## Alpha-ketoglutarate-dependent taurine dioxygenase (tauD), Acinetobacter baumannii

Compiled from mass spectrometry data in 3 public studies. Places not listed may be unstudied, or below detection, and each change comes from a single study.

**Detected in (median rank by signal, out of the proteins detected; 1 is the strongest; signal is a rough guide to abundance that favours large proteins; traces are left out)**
- cultured cells | #760 of 1300 (1 study)

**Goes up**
- surA skp degP triple knockout vs wild type [whole-cell lysates of Acinetobacter baumannii AB5075 grown in LB]: quantified only in triple knockout (n=3)

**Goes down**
- xanthocillin X-resistant mutants vs wild type [Acinetobacter baumannii ATCC 19606 cells]: 2.2× (n=4)